Title: Actin-related protein T2 (Actrt2) in Mus musculus [Q9D9L5]

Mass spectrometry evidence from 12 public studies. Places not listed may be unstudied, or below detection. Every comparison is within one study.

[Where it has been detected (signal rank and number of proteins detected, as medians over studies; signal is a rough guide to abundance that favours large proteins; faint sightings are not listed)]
• testis | rank 1700 of 4800 (6 studies, 1200 to 2600)
• round spermatids | rank 2200 of 6100 (2 studies, 1700 to 2700)
• sperm | rank 2200 of 4600 (2 studies, 1800 to 2700)

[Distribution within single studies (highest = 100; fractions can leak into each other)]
• fractions of 4T1 cells: motile vesicles 100, small extracellular vesicles 54, blebbisomes 50, large extracellular vesicles 35, down to 2800 g pellet 34

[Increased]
• sorted male germ cells from mouse testis | round spermatids vs late diplotene spermatocytes | quantified only in Round spermatids (n=3)

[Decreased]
• sorted male germ cells from mouse testis | zygotene vs leptotene spermatocytes | 7.8x (n=3)
• testes of adult mice | Mov10l1 conditional knockout vs littermate control | 7.4x (n=5)
• testis of six-week-old male C57 mice | NHWD870 (4 mg/kg, 3 weeks) vs untreated | 1.8x (n=3)

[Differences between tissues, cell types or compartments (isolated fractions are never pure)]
• extracellular vesicles from mouse 4T1 breast cancer cells | MoVes vs small EVs | 2x higher (n=3)
• extracellular vesicles from mouse 4T1 breast cancer cells | MoVes vs large EVs | 2.5x higher (n=3)